Os01g0891300 (Allyl alcohol dehydrogenase), Oryza sativa

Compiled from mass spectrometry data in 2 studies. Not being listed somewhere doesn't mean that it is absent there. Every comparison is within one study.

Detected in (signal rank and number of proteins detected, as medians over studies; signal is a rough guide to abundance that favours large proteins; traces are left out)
- seed | rank 2800 of 6000 (1 study)
- leaf | rank 3300 of 6200 (1 study)

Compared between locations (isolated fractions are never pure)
- seed vs leaf [Oryza sativa]: 2.8x higher (n=3)